## VARS1 – Valine--tRNA ligase, Macaca mulatta [G7MRK4]

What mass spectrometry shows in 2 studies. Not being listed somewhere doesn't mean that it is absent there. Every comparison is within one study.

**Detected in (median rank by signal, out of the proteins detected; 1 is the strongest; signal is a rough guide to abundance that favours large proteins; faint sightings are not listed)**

• pancreas	no. 370 of 5300 (1 study)
• pituitary gland	no. 500 of 7200 (1 study)
• adrenal gland	no. 660 of 7100 (1 study)
• stomach	no. 730 of 6600 (1 study)
• spleen	no. 870 of 6400 (1 study)
• liver	no. 840 of 4900 (1 study)
• cecum	no. 1100 of 6500 (1 study)
• duodenum	no. 1000 of 5900 (1 study)
• thyroid gland	no. 1000 of 5000 (1 study)
• kidney	no. 1100 of 5900 (1 study)
• thymus	no. 1300 of 6800 (1 study)
• supramarginal gyrus	no. 1300 of 6200 (1 study)
• frontal pole	no. 1400 of 6000 (1 study)
• lung	no. 1400 of 6200 (1 study)
• carotid artery	no. 1300 of 4500 (1 study)
• superior temporal gyrus	no. 1600 of 6000 (1 study)
• fallopian tube	no. 1700 of 6400 (1 study)
• uterus	no. 1600 of 4800 (1 study)
• hippocampus	no. 1700 of 5800 (1 study)
• ovary	no. 1500 of 4400 (1 study)
• aortic arch	no. 1600 of 4800 (1 study)
• hypothalamus	no. 1800 of 6100 (1 study)
• primary visual cortex	no. 850 of 1200 (1 study)
• ileocecum	no. 1800 of 5300 (1 study)
• facial skin	no. 1500 of 3400 (1 study)
• heart	no. 1500 of 3300 (1 study)
• skin of back	no. 2000 of 5300 (1 study)
• femoral artery	no. 1700 of 3500 (1 study)
• femoral vein	no. 1700 of 3300 (1 study)